# Rattus norvegicus Folr1 Folate receptor alpha

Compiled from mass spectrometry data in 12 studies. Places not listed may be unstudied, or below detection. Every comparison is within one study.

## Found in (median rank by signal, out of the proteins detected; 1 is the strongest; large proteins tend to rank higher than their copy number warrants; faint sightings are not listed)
  urine — #220 of 1900 (1 study)
  kidney tubules — #620 of 5900 (1 study)
  glomerulus — #730 of 6200 (1 study)
  kidney — #800 of 6200 (4 studies, 460 to 1700)
  cerebrospinal fluid — #320 of 990 (1 study)
  submandibular gland — #830 of 4700 (1 study)
  ependymal cells — #640 of 1100 (1 study)
  hippocampus — #4200 of 7700 (2 studies, 2500 to 5900)
  NR8383 cells — #3900 of 6000 (1 study)

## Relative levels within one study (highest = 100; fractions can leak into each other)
  kidney 100, testis 26

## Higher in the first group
  1 day of differentiation vs undifferentiated myoblasts, in membrane-enriched fraction of rat L6 myoblast cell line differentiated into myotubes: 3.1x (n=3)
  3 days of differentiation vs undifferentiated myoblasts, in membrane-enriched fraction of rat L6 myoblast cell line differentiated into myotubes: 3.9x (n=3)
  7-day myotubes vs undifferentiated myoblasts, in membrane-enriched fraction of rat L6 myoblast cell line differentiated into myotubes: 3.3x (n=3)

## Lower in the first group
  iE-DAP (24 h) vs untreated, in rat alveolar macrophage NR8383 cells: 1.5x (n=4)

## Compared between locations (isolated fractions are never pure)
  kidney vs liver, in Rattus norvegicus: quantified only in kidney (n=3)
  lung vs kidney, in Rattus norvegicus: quantified only in kidney (n=4)
  testis vs kidney, in Rattus norvegicus: 3.7x lower (n=4)